## Zea mays LOC100283536 (HXXXD-type acyl-transferase family protein)

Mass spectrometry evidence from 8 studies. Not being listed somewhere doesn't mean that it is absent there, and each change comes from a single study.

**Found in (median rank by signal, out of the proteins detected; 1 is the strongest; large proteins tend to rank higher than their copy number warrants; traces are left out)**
  root  rank 82 of 1000 (5 studies, 51 to 180)
  root (Zea mays with Herbaspirillum seropedicae)  rank 92 of 1000 (1 study)
  leaf  rank 460 of 1500 (1 study)

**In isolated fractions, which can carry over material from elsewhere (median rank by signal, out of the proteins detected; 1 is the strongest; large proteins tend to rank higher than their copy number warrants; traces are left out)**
  root apoplast, apoplastic fluid  rank 71 of 1200 (1 study)
  leaf, depleted of abundant proteins  rank 360 of 2100 (1 study)